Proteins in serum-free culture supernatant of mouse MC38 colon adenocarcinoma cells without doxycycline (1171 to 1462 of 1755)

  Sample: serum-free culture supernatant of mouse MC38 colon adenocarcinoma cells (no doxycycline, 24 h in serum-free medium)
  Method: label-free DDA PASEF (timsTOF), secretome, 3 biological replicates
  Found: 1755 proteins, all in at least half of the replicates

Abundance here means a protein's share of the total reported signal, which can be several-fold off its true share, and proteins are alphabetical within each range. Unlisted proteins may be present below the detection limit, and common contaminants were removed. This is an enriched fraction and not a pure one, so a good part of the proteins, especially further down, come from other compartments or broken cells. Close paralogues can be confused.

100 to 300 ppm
gene,description,annotated in
Acot2,"Acyl-coenzyme A thioesterase 2, mitochondrial",mitochondrion
Aip,AH receptor-interacting protein,cytoplasm
Arsa,Arylsulfatase A,endoplasmic reticulum and lysosome
Atxn2l,Ataxin-2-like protein,membrane and cytoplasm
Bop1,Ribosome biogenesis protein BOP1,nucleus and nucleolus
Bzw2,eIF5-mimic protein 1,cytoplasm
C4b,Complement C4-B,secreted and cell surface
Carmil1,F-actin-uncapping protein LRRC16A,cytoplasm and cytoskeleton
Cpne1,Copine-1,nucleus and cytoplasm
Ctnnd1,Catenin delta-1,cell junction and adherens junction
Dars1,"Aspartate--tRNA ligase, cytoplasmic",cytoplasm
Dctn1,Dynactin subunit 1,cytoplasm and cytoskeleton
Dhx9,ATP-dependent RNA helicase A,nucleus and nucleoplasm
Dpy30,Protein dpy-30 homolog,nucleus and Golgi
Dstn,Destrin,
Ecpas,Proteasome adapter and scaffold protein ECM29,endoplasmic reticulum and endosome
Eif4a3,Eukaryotic initiation factor 4A-III,nucleus and cytoplasm
Elac2,Zinc phosphodiesterase ELAC protein 2,mitochondrion and nucleus
Ephb4,Ephrin type-B receptor 4,cell membrane
Exosc8,Exosome complex component RRP43,cytoplasm and nucleus
Ifi211,Interferon-activable protein 211,nucleus
Lmnb1,Lamin-B1,nucleus
Lrp6,Low-density lipoprotein receptor-related protein 6,cell membrane and endoplasmic reticulum
Lypla1,Acyl-protein thioesterase 1,cytoplasm and cell membrane
Macf1,"Microtubule-actin cross-linking factor 1, isoforms 1/2/3/4",cytoplasm and cytoskeleton
Manba,Beta-mannosidase,lysosome
Manf,Mesencephalic astrocyte-derived neurotrophic factor,secreted and endoplasmic reticulum
Mat2a,S-adenosylmethionine synthase isoform type-2,
Mettl1,tRNA (guanine-N(7)-)-methyltransferase,nucleus
Mthfd1,"C-1-tetrahydrofolate synthase, cytoplasmic",cytoplasm
Nelfe,Negative elongation factor E,nucleus and chromosome
Neo1,Neogenin,cell membrane
Nherf1,Na(+)/H(+) exchange regulatory cofactor NHE-RF1,cytoplasm and apical cell membrane
Npc2,NPC intracellular cholesterol transporter 2,secreted and endoplasmic reticulum
Nrp1,Neuropilin-1,mitochondrion and cell membrane
Nucb2,Nucleobindin-2,cytoplasm and perikaryon
Ostf1,Osteoclast-stimulating factor 1,cytoplasm
Phpt1,14 kDa phosphohistidine phosphatase,cytoplasm
Plcb3,"1-phosphatidylinositol 4,5-bisphosphate phosphodiesterase beta-3",cytoplasm and membrane
Plin3,Perilipin-3,lipid droplet and endosome membrane
Ppfibp1,Liprin-beta-1,cytoplasm and cell cortex
Ppp1r10,Serine/threonine-protein phosphatase 1 regulatory subunit 10,nucleus and chromosome
Ppp5c,Serine/threonine-protein phosphatase 5,nucleus and cytoplasm
Prps1,Ribose-phosphate pyrophosphokinase 1,
Psmc5,26S proteasome regulatory subunit 8,cytoplasm and nucleus
Psmd1,26S proteasome non-ATPase regulatory subunit 1,
Psmd11,26S proteasome non-ATPase regulatory subunit 11,
Rabggta,Geranylgeranyl transferase type-2 subunit alpha,
Rps24,Small ribosomal subunit protein eS24,cytoplasm and nucleus
Scp2,Sterol carrier protein 2,cytoplasm and peroxisome
Smc3,Structural maintenance of chromosomes protein 3,nucleus and chromosome
Snu13,NHP2-like protein 1,nucleus and nucleolus
Swap70,Switch-associated protein 70,cytoplasm and cell membrane
Tbc1d15,TBC1 domain family member 15,cytoplasm
Tomm70,Mitochondrial import receptor subunit TOM70,mitochondrion
Ttc1,Tetratricopeptide repeat protein 1,
Tubb2a,Tubulin beta-2A chain,cytoplasm and cytoskeleton
Txndc9,Thioredoxin domain-containing protein 9,cytoplasm and nucleus
Ubr4,E3 ubiquitin-protein ligase UBR4,cytoplasm and cytoskeleton
Ugdh,UDP-glucose 6-dehydrogenase,
Usp7,Ubiquitin carboxyl-terminal hydrolase 7,nucleus and cytoplasm
Vps37b,Vacuolar protein sorting-associated protein 37B,late endosome membrane
Ybx3,Y-box-binding protein 3,cytoplasm and nucleus
Zcchc8,Zinc finger CCHC domain-containing protein 8,nucleus and nucleoplasm

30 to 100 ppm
gene,description,annotated in
Acbd3,Golgi resident protein GCP60,Golgi and mitochondrion
Actl6a,Actin-like protein 6A,nucleus
Ada,Adenosine deaminase,cell membrane and cell junction
Agfg1,Arf-GAP domain and FG repeat-containing protein 1,nucleus and cytoplasmic vesicle
Ago2,Protein argonaute-2,cytoplasm and p-body
Aldh7a1,Alpha-aminoadipic semialdehyde dehydrogenase,cytoplasm and cytosol
Arfip1,Arfaptin-1,Golgi
Arhgap1,Rho GTPase-activating protein 1,cytoplasm
Arpc4,Actin-related protein 2/3 complex subunit 4,cytoplasm and cytoskeleton
Arpc5,Actin-related protein 2/3 complex subunit 5,cytoplasm and cytoskeleton
Arpp19,cAMP-regulated phosphoprotein 19,cytoplasm
Arsb,Arylsulfatase B,lysosome and cell surface
Aspa,Aspartoacylase,cytoplasm and nucleus
Aspscr1,Tether containing UBX domain for GLUT4,endomembrane system and endoplasmic reticulum
Atf7ip,Activating transcription factor 7-interacting protein 1,nucleus
Atg4b,Cysteine protease ATG4B,cytoplasm and cytosol
Atp2b1,Plasma membrane calcium-transporting ATPase 1,cell membrane and basolateral cell membrane
Aven,Cell death regulator Aven,endomembrane system
B4galt5,"Beta-1,4-galactosyltransferase 5",Golgi
Bcas2,Pre-mRNA-splicing factor SPF27,nucleus and nucleolus
Brd2,Bromodomain-containing protein 2,nucleus and chromosome
Bysl,Bystin,cytoplasm and nucleus
Cab39,Calcium-binding protein 39,cytoplasm
Cacna2d1,Voltage-dependent calcium channel subunit alpha-2/delta-1,membrane and cell membrane
Capg,Macrophage-capping protein,nucleus and cytoplasm
Casp3,Caspase-3,cytoplasm
Casp8,Caspase-8,cytoplasm and nucleus
Cavin1,Caveolae-associated protein 1,membrane and caveola
Ccl2,C-C motif chemokine 2,secreted
Cd81,CD81 antigen,cell membrane and basolateral cell membrane
Cdc5l,Cell division cycle 5-like protein,nucleus and cytoplasm
Cdk1,Cyclin-dependent kinase 1,nucleus and cytoplasm
Cdk2,Cyclin-dependent kinase 2,cytoplasm and cytoskeleton
Clip2,CAP-Gly domain-containing linker protein 2,cytoplasm and cytoskeleton
Cluh,Clustered mitochondria protein homolog,cytoplasm and cytoplasmic granule
Cnot1,CCR4-NOT transcription complex subunit 1,cytoplasm and p-body
Col16a1,Collagen alpha-1(XVI) chain,secreted and extracellular space
Copg2,Coatomer subunit gamma-2,cytoplasm and cytosol
Copz1,Coatomer subunit zeta-1,cytoplasm and Golgi
Cox6b1,Cytochrome c oxidase subunit 6B1,mitochondrion
Creld2,Protein disulfide isomerase Creld2,endoplasmic reticulum
Crip2,Cysteine-rich protein 2,
Cstf3,Cleavage stimulation factor subunit 3,nucleus
Cwc27,Spliceosome-associated protein CWC27 homolog,nucleus
Dcaf8,DDB1- and CUL4-associated factor 8,nucleus and cytoplasm
Dhx36,ATP-dependent DNA/RNA helicase DHX36,nucleus and cytoplasm
Dip2b,Disco-interacting protein 2 homolog B,cell projection and dendrite
Dlgap5,Disks large-associated protein 5,nucleus and cytoplasm
Dmp1,Dentin matrix acidic phosphoprotein 1,nucleus and cytoplasm
Dnaja2,DnaJ homolog subfamily A member 2,membrane
Dnajb1,DnaJ homolog subfamily B member 1,cytoplasm and nucleus
Dnajc3,DnaJ homolog subfamily C member 3,endoplasmic reticulum
Dnm2,Dynamin-2,cytoplasm and cytoskeleton
Dpp7,Dipeptidyl peptidase 2,lysosome and cytoplasmic vesicle
Dus3l,tRNA-dihydrouridine(47) synthase [NAD(P)(+)]-like,
Dynlrb1,Dynein light chain roadblock-type 1,cytoplasm and cytoskeleton
Egfr,Epidermal growth factor receptor,cell membrane and endoplasmic reticulum
Epb41,Protein 4.1,nucleus and cytoplasm
Eps8,Epidermal growth factor receptor kinase substrate 8,cytoplasm and cell cortex
Erbin,Erbin,cell junction and hemidesmosome
Eri1,3'-5' exoribonuclease 1,cytoplasm and nucleus
Exosc10,Exosome complex component 10,cytoplasm and nucleus
Exosc5,Exosome complex component RRP46,nucleus and nucleolus
Exosc9,Exosome complex component RRP45,cytoplasm and nucleus
Fcsk,L-fucose kinase,
Fen1,Flap endonuclease 1,nucleus and nucleolus
Fis1,Mitochondrial fission 1 protein,mitochondrion and peroxisome
Fkbp10,Peptidyl-prolyl cis-trans isomerase FKBP10,endoplasmic reticulum
Fkbp2,Peptidyl-prolyl cis-trans isomerase FKBP2,endoplasmic reticulum
Fn3krp,Ketosamine-3-kinase,
G3bp2,Ras GTPase-activating protein-binding protein 2,cytoplasm and stress granule
Gabarapl2,Gamma-aminobutyric acid receptor-associated protein-like 2,cytoplasmic vesicle and autophagosome
Galns,N-acetylgalactosamine-6-sulfatase,lysosome
Galnt1,Polypeptide N-acetylgalactosaminyltransferase 1,Golgi and secreted
Galnt10,Polypeptide N-acetylgalactosaminyltransferase 10,Golgi
Gbe1,"1,4-alpha-glucan-branching enzyme",
Gemin5,Gem-associated protein 5,nucleus and nucleoplasm
Glb1,Beta-galactosidase,lysosome
Glmn,Glomulin,
Glod4,Glyoxalase domain-containing protein 4,mitochondrion
Gnai3,Guanine nucleotide-binding protein G(i) subunit alpha-3,cytoplasm and cell membrane
Gnptg,N-acetylglucosamine-1-phosphotransferase subunit gamma,secreted and Golgi
Gorasp2,Golgi reassembly-stacking protein 2,Golgi and endoplasmic reticulum
Gphn,Gephyrin,postsynaptic cell membrane and cell membrane
Gpnmb,Transmembrane glycoprotein NMB,cell membrane and melanosome membrane
Gtf2e2,General transcription factor IIE subunit 2,nucleus
H3c2,Histone H3.2,nucleus and chromosome
Heatr6,HEAT repeat-containing protein 6,
Hectd1,E3 ubiquitin-protein ligase HECTD1,
Herpud1,Homocysteine-responsive endoplasmic reticulum-resident ubiquitin-like domain member 1 protein,endoplasmic reticulum
Hexim1,Protein HEXIM1,nucleus and cytoplasm
Hibch,"3-hydroxyisobutyryl-CoA hydrolase, mitochondrial",mitochondrion
Hip1r,Huntingtin-interacting protein 1-related protein,cytoplasm and perinuclear region
Hk2,Hexokinase-2,mitochondrion and cytoplasm
Hmox1,Heme oxygenase 1,endoplasmic reticulum
Iah1,Isoamyl acetate-hydrolyzing esterase 1 homolog,
Idua,Alpha-L-iduronidase,lysosome
Igbp1,Immunoglobulin-binding protein 1,cytoplasm
Igf2r,Cation-independent mannose-6-phosphate receptor,Golgi and endosome membrane
Ist1,IST1 homolog,cytoplasmic vesicle and cytoplasm
Kdm2a,Lysine-specific demethylase 2A,nucleus and nucleoplasm
Klc1,Kinesin light chain 1,cell projection and growth cone
Kpna3,Importin subunit alpha-4,cytoplasm and nucleus
Lamtor3,Ragulator complex protein LAMTOR3,late endosome membrane
Larp4,La-related protein 4,cytoplasm and stress granule
Lin7c,Protein lin-7 homolog C,cell membrane and basolateral cell membrane
Lpp,Lipoma-preferred partner homolog,nucleus and cytoplasm
Ltbp3,Latent-transforming growth factor beta-binding protein 3,secreted and extracellular space
Man2b2,Epididymis-specific alpha-mannosidase,secreted
Map1s,Microtubule-associated protein 1S,nucleus and cytoplasm
Mat2b,Methionine adenosyltransferase 2 subunit beta,
Mbtps1,Membrane-bound transcription factor site-1 protease,endoplasmic reticulum and Golgi
Mcam,Cell surface glycoprotein MUC18,membrane
Mcmbp,Mini-chromosome maintenance complex-binding protein,nucleus
Mcts2,Malignant T-cell-amplified sequence 2,cytoplasm
Meak7,MTOR-associated protein MEAK7,membrane and cytoplasm
Metap1,Methionine aminopeptidase 1,cytoplasm
Metrn,Meteorin,secreted
Mfap1a,Microfibrillar-associated protein 1A,nucleus
Mia3,Transport and Golgi organization protein 1 homolog,endoplasmic reticulum
Micall2,MICAL-like protein 2,cell membrane and cell junction
Mnat1,CDK-activating kinase assembly factor MAT1,nucleus
Mrto4,mRNA turnover protein 4 homolog,nucleus and nucleolus
Naa10,N-alpha-acetyltransferase 10,cytoplasm and nucleus
Nae1,NEDD8-activating enzyme E1 regulatory subunit,cell membrane
Nans,N-acetylneuraminate-9-phosphate synthase,cytoplasm
Ndrg3,Protein NDRG3,
Nelfb,Negative elongation factor B,nucleus
Nfkb1,Nuclear factor NF-kappa-B p105 subunit,cytoplasm and nucleus
Nhlrc2,NHL repeat-containing protein 2,cytoplasm and cytosol
Nipbl,Nipped-B-like protein,nucleus and chromosome
Nop2,28S rRNA (cytosine-C(5))-methyltransferase,nucleus and nucleolus
Nqo2,Ribosyldihydronicotinamide dehydrogenase [quinone],cytoplasm
Nt5dc1,5'-nucleotidase domain-containing protein 1,
Nubp1,Cytosolic Fe-S cluster assembly factor NUBP1,cytoplasm and nucleus
Oat,"Ornithine aminotransferase, mitochondrial",mitochondrion
Olfml3,Olfactomedin-like protein 3,secreted
Omd,Osteomodulin,secreted and extracellular space
Osbpl9,Oxysterol-binding protein-related protein 9,late endosome membrane and Golgi
Otud4,OTU domain-containing protein 4,cytoplasm and nucleus
Paip1,Polyadenylate-binding protein-interacting protein 1,cytoplasm
Parn,Poly(A)-specific ribonuclease PARN,nucleus and cytoplasm
Pcsk9,Proprotein convertase subtilisin/kexin type 9,cytoplasm and secreted
Pfdn1,Prefoldin subunit 1,
Pgm2,Phosphopentomutase,cytoplasm and cytosol
Ppp1r11,E3 ubiquitin-protein ligase PPP1R11,
Ppp1r8,Nuclear inhibitor of protein phosphatase 1,nucleus
Prcp,Lysosomal Pro-X carboxypeptidase,lysosome
Prim2,DNA primase large subunit,
Prnp,Major prion protein,cell membrane and Golgi
Prpf31,U4/U6 small nuclear ribonucleoprotein Prp31,nucleus and cajal body
Prpf4,U4/U6 small nuclear ribonucleoprotein Prp4,nucleus
Prrc2a,Protein PRRC2A,cytoplasm and nucleus
Psmb8,Proteasome subunit beta type-8,cytoplasm and nucleus
Psmd14,26S proteasome non-ATPase regulatory subunit 14,
Ptpa,Serine/threonine-protein phosphatase 2A activator,cytoplasm and nucleus
Ptpn23,Tyrosine-protein phosphatase non-receptor type 23,nucleus and cytoplasm
Ptpra,Receptor-type tyrosine-protein phosphatase alpha,cell membrane and cell junction
Pum1,Pumilio homolog 1,cytoplasm and p-body
Pum3,Pumilio homolog 3,nucleus and nucleolus
Pxn,Paxillin,cytoplasm and cytoskeleton
Qki,KH domain-containing RNA-binding protein QKI,cytoplasm and nucleus
Rab34,Ras-related protein Rab-34,cytoplasm and Golgi
Rad21,Double-strand-break repair protein rad21 homolog,nucleus and chromosome
Rae1,mRNA export factor,cytoplasm and nucleus
Rap1a,Ras-related protein Rap-1A,cell membrane and cell junction
Rbm25,RNA-binding protein 25,nucleus and cytoplasm
Rnf31,E3 ubiquitin-protein ligase RNF31,cytoplasm
Rpl14,Large ribosomal subunit protein eL14,cytoplasm
Rpl19,Large ribosomal subunit protein eL19,cytoplasm
Rps10,Small ribosomal subunit protein eS10,cytoplasm and nucleus
Rps14,Small ribosomal subunit protein uS11,cytoplasm and nucleus
Rras2,Ras-related protein R-Ras2,cell membrane and Golgi
Rrp12,RRP12-like protein,nucleus and nucleolus
Rsl1d1,Ribosomal L1 domain-containing protein 1,nucleus and nucleolus
RTRAF,"RNA transcription, translation and transport factor protein",nucleus and cytoplasm
Sart3,"Spliceosome associated factor 3, U4/U6 recycling protein",nucleus and nucleoplasm
Scfd1,Sec1 family domain-containing protein 1,cytoplasm and endoplasmic reticulum
Scly,Selenocysteine lyase,cytoplasm and cytosol
Scrn3,Secernin-3,
Sema4b,Semaphorin-4B,membrane
Sephs1,"Selenide, water dikinase 1",cell membrane and nucleus
Shc1,SHC-transforming protein 1,cytoplasm and cell junction
Slc39a6,Zinc transporter ZIP6,cell membrane and cell projection
Slit2,Slit homolog 2 protein,secreted
Snap23,Synaptosomal-associated protein 23,cell membrane and synapse
Snrpd1,Small nuclear ribonucleoprotein Sm D1,cytoplasm and cytosol
Snrpg,Small nuclear ribonucleoprotein G,cytoplasm and cytosol
Snw1,SNW domain-containing protein 1,nucleus
Snx27,Sorting nexin-27,early endosome membrane and cytoplasm
Sod2,"Superoxide dismutase [Mn], mitochondrial",mitochondrion
Spr,Sepiapterin reductase,cytoplasm
Srfbp1,Serum response factor-binding protein 1,cytoplasm and perinuclear region
Srpk1,SRSF protein kinase 1,cytoplasm and nucleus
Srsf6,Serine/arginine-rich splicing factor 6,nucleus
Srsf7,Serine/arginine-rich splicing factor 7,nucleus and cytoplasm
Strn3,Striatin-3,cytoplasm and membrane
Stxbp3,Syntaxin-binding protein 3,cytoplasm and cytosol
Supt16h,FACT complex subunit SPT16,nucleus and chromosome
Supt5h,Transcription elongation factor SPT5,nucleus
Taok1,Serine/threonine-protein kinase TAO1,cytoplasm
Tbcc,Tubulin-specific chaperone C,cytoplasm
Tgfbi,Transforming growth factor-beta-induced protein ig-h3,secreted and extracellular space
Thbs3,Thrombospondin-3,
Thyn1,Thymocyte nuclear protein 1,nucleus
Timm8a1,Mitochondrial import inner membrane translocase subunit Tim8 A,mitochondrion
Tmem132a,Transmembrane protein 132A,Golgi and endoplasmic reticulum
Top2a,DNA topoisomerase 2-alpha,cytoplasm and nucleus
Tpm2,Tropomyosin beta chain,cytoplasm and cytoskeleton
Tpx2,Targeting protein for Xklp2,nucleus and cytoplasm
Triobp,TRIO and F-actin-binding protein,nucleus and cytoplasm
Trip10,Cdc42-interacting protein 4,cytoplasm and cytoskeleton
Tubb3,Tubulin beta-3 chain,cytoplasm and cytoskeleton
Uap1,UDP-N-acetylhexosamine pyrophosphorylase,cytoplasm and cytosol
Ube4b,Ubiquitin conjugation factor E4 B,cytoplasm and nucleus
Ublcp1,Ubiquitin-like domain-containing CTD phosphatase 1,nucleus
Ubxn4,UBX domain-containing protein 4,endoplasmic reticulum and nucleus
Upp1,Uridine phosphorylase 1,
Usp15,Ubiquitin carboxyl-terminal hydrolase 15,cytoplasm and nucleus
Vma22,Vacuolar ATPase assembly protein VMA22,endosome and lysosome
Vps26a,Vacuolar protein sorting-associated protein 26A,cytoplasm and endosome membrane
Vps28,Vacuolar protein sorting-associated protein 28 homolog,cell membrane and late endosome membrane
Vps4b,Vacuolar protein sorting-associated protein 4B,late endosome membrane
Vwa5a,von Willebrand factor A domain-containing protein 5A,
Wdr43,WD repeat-containing protein 43,nucleus and nucleolus
Yap1,Transcriptional coactivator YAP1,cytoplasm and nucleus
Zfr,Zinc finger RNA-binding protein,nucleus and cytoplasm
Znrd2,Protein ZNRD2,cytoplasm